== Slc6a18 (Sodium-dependent neutral amino acid transporter B(0)AT3) in Mus musculus [O88576] ==

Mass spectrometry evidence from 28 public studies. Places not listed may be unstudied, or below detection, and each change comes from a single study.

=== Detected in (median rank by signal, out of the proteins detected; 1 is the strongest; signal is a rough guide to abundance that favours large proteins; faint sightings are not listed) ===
urine — rank 330 of 1300 (2 studies, 140 to 520)
kidney tubules — rank 1500 of 6100 (2 studies, 1100 to 1900)
kidney — rank 1700 of 5100 (21 studies, middle half 840 to 2200)
liver — rank 5700 of 11000 (1 study)

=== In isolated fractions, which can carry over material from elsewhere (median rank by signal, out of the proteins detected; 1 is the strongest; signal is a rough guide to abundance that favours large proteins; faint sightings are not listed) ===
kidney, integral membranes — rank 330 of 1700 (1 study)
kidney, extracted fraction — rank 390 of 2300 (1 study)

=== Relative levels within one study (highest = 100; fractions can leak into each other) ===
kidney 100, brain 12, liver 8
kidney 100
kidney 100, liver 18, brain 14

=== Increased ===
kidney of C57BL/6J mice | 4 weeks vs 1 week of age | 6.2× (n=10)
spleen of C57BL/6J mice | 4 weeks vs 1 week of age | 1.5× (n=10)

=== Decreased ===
kidney of adult male C57BL/6 mice | sepsis-associated acute kidney injury vs sepsis without kidney injury, both 24 h after LPS | 1.6× (n=6)
kidney of mice with hepatocyte-specific Uox deletion and control mice | liver-specific Uox knockout vs control | 1.9× (n=6)

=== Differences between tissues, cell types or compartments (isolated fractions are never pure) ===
Mus musculus | kidney vs brain | 8.5× higher (n=2)
Mus musculus | kidney vs brain | 7.2× higher (n=2)
Mus musculus nuclear extract | kidney vs liver, ZT10 | quantified only in Kidney ZT10 (n=3)
Mus musculus | lung vs kidney | quantified only in kidney (n=3)